**ATP-dependent DNA helicase II subunit 1 (YKU70) in Saccharomyces cerevisiae**

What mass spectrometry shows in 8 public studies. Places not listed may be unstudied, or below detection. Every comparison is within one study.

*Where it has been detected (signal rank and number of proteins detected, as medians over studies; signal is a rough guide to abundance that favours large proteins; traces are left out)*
cultured cells — rank 2900 of 4200 (5 studies, 1200 to 2900)

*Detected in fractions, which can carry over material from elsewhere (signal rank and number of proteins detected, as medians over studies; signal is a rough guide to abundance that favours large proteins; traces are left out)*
cultured cells, chromatin — rank 1300 of 4600 (1 study)

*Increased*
2 h glycerol at 37°C vs glucose, wild type [Saccharomyces cerevisiae BY4741 cells]: 1.6x (n=4)

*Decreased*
Zeocin vs untreated, in wild-type cells [chromatin fraction of alpha-factor G1-arrested Saccharomyces cerevisiae cells]: 1.7x (n=3)
oleate vs glucose as carbon source [whole cells of Saccharomyces cerevisiae strain BY4741]: 3.8x (n=4)